## TGGT1_232090, 3-hydroxyacyl-CoA dehydrogenase, NAD binding domain-containing protein, Toxoplasma gondii

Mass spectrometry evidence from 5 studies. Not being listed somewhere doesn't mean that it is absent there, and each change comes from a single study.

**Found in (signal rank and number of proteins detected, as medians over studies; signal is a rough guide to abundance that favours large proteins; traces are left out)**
* cultured cells; #1200 of 2600 (1 study)
* tachyzoites; #1600 of 4400 (3 studies, 1200 to 2200)

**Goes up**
* Toxoplasma gondii tachyzoites (RH dKU80 background) complemented with TgPRO, grown in human fibroblasts and isolated | 1% oxygen vs 21% oxygen, in parasites with RNA-binding-deficient TgPRO mutant | 1.4× (n=3)